# Aspa (Aspartoacylase) in Mus musculus

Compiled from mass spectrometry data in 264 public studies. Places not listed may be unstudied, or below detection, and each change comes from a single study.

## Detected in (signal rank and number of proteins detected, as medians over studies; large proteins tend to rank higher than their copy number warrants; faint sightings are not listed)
* peripheral nerve [rank 120 of 2900 (1 study)]
* midbrain [rank 430 of 5100 (1 study)]
* spinal cord [rank 360 of 3300 (5 studies, 300 to 1600)]
* sciatic nerve [rank 550 of 5500 (6 studies, 140 to 1000)]
* forebrain [rank 650 of 7600 (1 study)]
* dorsal root ganglion [rank 750 of 7900 (3 studies, 580 to 1000)]
* gonadal adipose tissue [rank 810 of 6400 (1 study)]
* kidney [rank 790 of 5100 (27 studies, middle half 690 to 1200)]
* corpus callosum [rank 960 of 5100 (2 studies, 540 to 1400)]
* astrocytes [rank 1100 of 6200 (1 study)]
* peritoneal macrophages [rank 1200 of 6800 (1 study)]
* pancreatic cancer organoids [rank 1100 of 5100 (1 study)]
* ventral tegmental area [rank 870 of 3200 (1 study)]
* gastrocnemius muscle [rank 1100 of 4300 (2 studies, 580 to 1600)]
* urine [rank 770 of 2000 (1 study)]
* striatum [rank 1200 of 4900 (10 studies, middle half 800 to 1400)]
* kidney cortex [rank 720 of 1700 (2 studies, 570 to 880)]
* subcutaneous white adipose tissue [rank 1400 of 6100 (3 studies, 770 to 2100)]
* thalamus [rank 1300 of 5200 (2 studies, 950 to 1600)]
* hypothalamus [rank 1200 of 5000 (8 studies, middle half 920 to 1600)]
* adipose tissue [rank 1400 of 6500 (1 study)]
* brown adipose tissue [rank 1200 of 4500 (10 studies, middle half 1100 to 1400)]
* subcutaneous adipose tissue [rank 1400 of 6200 (2 studies, 1400 to 1500)]
* brainstem [rank 1400 of 5000 (2 studies, 740 to 2000)]
* frontal cortex [rank 1400 of 5400 (2 studies, 1100 to 1700)]
* kidney tubules [rank 1500 of 6100 (2 studies, 1500 to 1600)]
* cortex [rank 1300 of 4200 (3 studies, 590 to 1400)]
* hippocampus [rank 1300 of 4400 (34 studies, middle half 1200 to 1600)]
* cerebellum [rank 1400 of 4500 (10 studies, middle half 1200 to 1600)]
* brain [rank 1400 of 5100 (37 studies, middle half 1100 to 2100)]
* small intestine [rank 1600 of 6000 (2 studies, 1200 to 2100)]
* Purkinje cells [rank 1100 of 2600 (1 study)]
* nucleus accumbens [rank 1600 of 5400 (1 study)]
* cerebrospinal fluid [rank 970 of 1900 (3 studies, 860 to 1100)]
* skeletal muscle [rank 1300 of 3600 (3 studies, 1100 to 3000)]
* soleus muscle [rank 1600 of 4800 (5 studies, 1100 to 3200)]
* quadriceps muscle [rank 1600 of 4700 (2 studies, 710 to 2600)]
* olfactory bulb [rank 1500 of 3600 (3 studies, 1100 to 1600)]
* jejunum [rank 2200 of 7600 (2 studies, 1600 to 2800)]
* epididymal white adipose tissue [rank 1900 of 5500 (4 studies, 1500 to 2700)]
* caudate putamen [rank 1000 of 1500 (1 study)]
* medial forebrain bundle [rank 1000 of 1500 (1 study)]
* cerebral cortex [rank 1900 of 5000 (11 studies, middle half 1300 to 2200)]
* peritoneal exudate cells [rank 1900 of 4700 (1 study)]
* cortical GFP-negative cells [rank 2000 of 4700 (1 study)]
* visceral adipose tissue [rank 2400 of 6300 (2 studies, 2100 to 2700)]
* forebrain excitatory neurons [rank 2100 of 4700 (1 study)]
* prefrontal cortex [rank 2300 of 5600 (4 studies, 1900 to 2600)]
* glomerulus [rank 2500 of 6100 (3 studies, 2200 to 4100)]
* muscle [rank 2000 of 3500 (1 study)]
* liver [rank 2700 of 5400 (47 studies, middle half 2100 to 3300)]
* intestine [rank 2500 of 4500 (3 studies, 800 to 2600)]
* splenic red pulp macrophages [rank 3000 of 6400 (1 study)]
* large intestine [rank 3300 of 7300 (1 study)]
* microglia [rank 3300 of 7000 (1 study)]
* peritoneal mast cells [rank 2700 of 4700 (1 study)]
* blood basophils [rank 2400 of 3700 (1 study)]
* gonadal white adipocytes [rank 3600 of 7600 (1 study)]
* ileum [rank 3200 of 6100 (1 study)]
* circle of Willis [rank 2600 of 4000 (1 study)]
* NCU10K cells [rank 2500 of 3600 (1 study)]
* inhibitory forebrain neurons [rank 2600 of 3800 (1 study)]
* stomach [rank 3700 of 7400 (2 studies, 2700 to 4700)]
* lung [rank 3600 of 7000 (7 studies, 1800 to 5200)]
* hepatoma cells [rank 4000 of 8600 (1 study)]
* hippocampal graft (Homo sapiens with Mus musculus) [rank 3900 of 7600 (1 study)]
* small intestine epithelium [rank 3300 of 4900 (1 study)]
* paw skin [rank 4000 of 6900 (2 studies, 3900 to 4000)]
* heart [rank 3500 of 5100 (2 studies, 2500 to 4400)]
* brain endothelial cells [rank 4400 of 7200 (1 study)]
* kidney glomerulus [rank 5000 of 8800 (1 study)]
* mammary xenograft tumor (Homo sapiens with Mus musculus) [rank 4800 of 8100 (1 study)]
* spinal cord stem cell cultures [rank 4800 of 7700 (1 study)]
* glomeruli [rank 5600 of 9700 (1 study)]

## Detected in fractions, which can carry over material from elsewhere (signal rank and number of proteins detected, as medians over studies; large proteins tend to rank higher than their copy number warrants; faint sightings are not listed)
* hippocampus, cytosol [rank 510 of 7800 (1 study)]
* cerebral cortex, cytosol [rank 730 of 8200 (1 study)]
* cerebral cortex, synaptosomes [rank 800 of 8100 (1 study)]
* brain and spinal cord, myelin [rank 640 of 4400 (1 study)]
* hippocampus, synaptosomes [rank 1100 of 8100 (1 study)]
* brain, synaptoneurosomes [rank 1100 of 4300 (1 study)]
* striatum, synaptosomes [rank 1500 of 7800 (1 study)]

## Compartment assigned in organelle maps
* cytoplasm [liver]

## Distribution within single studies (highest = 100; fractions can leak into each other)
* cerebellum 100, hippocampus 36, cerebral cortex 23
* kidney 100, brain 53, liver 33
* kidney 100, brain 49, subcutaneous white adipose tissue 43, gonadal adipose tissue 41, down to heart 5
* sciatic nerve 100, dorsal spinal cord 62, dorsal root ganglion 58, paw skin 5
* tectum 100, septum 86, striatum 80, olfactory bulb 47, down to hippocampus 34

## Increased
* trametinib plus nintedanib (3 days) vs untreated [secreted proteins in concentrated culture supernatant of mouse 9091 pancreatic cancer cells]: 1.8× (n=3)
* 4 weeks vs 1 week of age [brain of C57BL/6J mice]: 6× (n=9)
* Emc3 knockout vs floxed control [brown adipose tissue of mice]: 1.6× (n=3)
* treated vs untreated [distal colon of mice]: 2.2× (n=8)
* 2iL to serum/LIF for 1 day vs 2iL [mouse E14Tg2a embryonic stem cells]: 8.6× (n=3)
* Elp3 knockout vs control, both with 50 nM rapamycin [mouse EPP2 pancreatic cancer cells with doxycycline-induced Cas9]: 1.6× (n=5)
* 50 nM rapamycin (40 h) vs DMSO in Ctu1 knockout cells [mouse EPP2 pancreatic cancer cells with doxycycline-induced Cas9]: 2× (n=5)
* 50 nM rapamycin (40 h) vs DMSO in Elp3 knockout cells [mouse EPP2 pancreatic cancer cells with doxycycline-induced Cas9]: 2.1× (n=5)
* 18 months vs 10 weeks of age [frontal cortex of wild-type mice]: 1.7× (n=4)
* COX10 knockout vs wild type [gastrocnemius muscle of adult male mice]: 2× (n=3)
* high-fat diet-induced obesity vs chow-fed control [inguinal white adipose tissue of adult male C57BL/6J mice]: 1.5× (n=5)
* 4 weeks vs 1 week of age [kidney of C57BL/6J mice]: 3× (n=10)
* p62 S351A knock-in vs p62 wild type, both with hepatocyte Atg7 knockout [cytoplasmic fraction of livers from 3-month-old C57BL/6 mice]: 3.7×
* p62 T352A knock-in vs p62 wild type, both with hepatocyte Atg7 knockout [cytoplasmic fraction of livers from 3-month-old C57BL/6 mice]: 6.2×
* Ndufs4 knockout vs non-targeting control [allograft tumors of mouse melanoma cells grown in C57BL/6 mice]: 1.6× (n=4)
* Mfn2 knockout vs control, at 8 weeks [YFP-high sorted Purkinje neurons of mice]: 2.1× (n=3)
* cold (5 °C) vs thermoneutral (30 °C), 3 weeks [subcutaneous white adipose tissue of male C57BL/6J mice]: 2× (n=5)

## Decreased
* ZNG1 mutant vs wild type, both with Beng50 [cultured mouse cells with mutant ZNG1 vs cultured mouse cells with wild-type ZNG1]: 1.9× (n=4)
* Hpb infection (day 14) vs naive, in mast cell ST2 cKO mice [duodenum of adult MCPT5Cre x ST2f/f mast cell ST2 conditional knockout mice]: 2.8× (n=4)
* 48 h of epiblast-like cell induction vs untreated [mouse embryonic stem cells (E14TG2a) differentiated towards epiblast-like cells]: 2.3× (n=4)
* serum/LIF steady state vs 2iL ground state [mouse E14Tg2a embryonic stem cells]: quantified only in 2iL ground state (n=3)
* epiblast-like stem cells (72 h) vs 2iL ground state [mouse E14Tg2a embryonic stem cells]: quantified only in 2iL ground state (n=3)
* 2iL to serum/LIF for 7 days vs 2iL [mouse E14Tg2a embryonic stem cells]: 1.6× (n=3)
* 8 weeks high-fat diet vs 8 weeks regular chow [epididymal visceral white adipose tissue of mice]: 5.4× (n=5)
* 4 weeks high-fat diet then 4 weeks chow vs 8 weeks regular chow [epididymal visceral white adipose tissue of mice]: 28× (n=5)
* muscle-specific Taz knockout vs wild type, both on high-fat control diet [gastrocnemius muscle of adult male mice]: 1.9× (n=5)
* muscle-specific Taz knockout vs wild type, both on high-fat diet with fish oil [gastrocnemius muscle of adult male mice]: 2.2× (n=4)
* medium from Atg7 knockout adipocytes vs medium from wild type adipocytes, both on high-fat diet [medium conditioned for 24 h by gonadal white adipose tissue adipocytes from high-fat-diet-fed mice]: 2.6× (n=4)
* CMTR1 conditional knockout (Emx1-Cre) vs wild type [hippocampus of 10-week-old male mice]: 1.3× (n=4)
* Slc6a6 (TauT) knockout vs wild type [Lin-negative leukemia stem cells sorted from spleens of leukemic mice]: 1.5× (n=5)
* SEKI melanoma xenograft cachexia vs tumour-free controls, females [liver of BALB/c nude mice]: 1.5× (n=2)
* SEKI melanoma xenograft cachexia vs tumour-free controls, males [liver of BALB/c nude mice]: 1.5× (n=2)
* Suox knockout vs wild type [liver of mice]: 1.7× (n=5)
* hepatocyte-specific Atg7 knockout vs control [cytoplasmic fraction of livers from 3-month-old C57BL/6 mice]: 5.1×
* bleomycin-induced fibrosis at day 28 vs healthy day 0 [lung tissue of mice]: 1.9× (n=4)

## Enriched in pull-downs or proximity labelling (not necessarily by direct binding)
* light irradiation (100 mA) vs no light [biotin-labeled proteins enriched from mouse cerebellum after in vivo photo-proximity labeling with GRID2 nanobody Nb381-DBF and labeling reagent 2]: 2.1× (n=2)

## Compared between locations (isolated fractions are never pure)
* isolated brain endothelial cells vs full brain tissue [Mus musculus]: 30× lower (n=4)
* GFP-positive interneurons vs GFP-negative cells, both sham [Mus musculus]: 3.8× lower (n=6)
* kidney vs brain [Mus musculus]: 1.6× higher (n=2)
* kidney vs brain [Mus musculus]: 1.9× higher (n=2)
* kidney vs liver, ZT4 [Mus musculus nuclear extract]: 6.7× higher (n=3)
* kidney vs liver, ZT7 [Mus musculus nuclear extract]: quantified only in Kidney ZT7 (n=3)
* kidney vs liver, ZT10 [Mus musculus nuclear extract]: 5.3× higher (n=3)
* abscess vs cortex, 4 days post infection [Mus musculus]: quantified only in Cortex 4 dpi (n=3)
* liver vs brain [Mus musculus]: 1.6× lower (n=2)
* lung vs kidney [Mus musculus]: quantified only in kidney (n=3)
* sorted mast cells vs total peritoneal exudate cells [Mus musculus]: 3.4× lower (n=6)

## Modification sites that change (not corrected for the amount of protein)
* Y63 phosphotyrosine (Q8R3P0): Fgfr2 lacking exon 18 vs full-length Fgfr2 [mouse NMuMG mammary epithelial cells stably expressing the indicated construct]: 1.6× lower (n=3)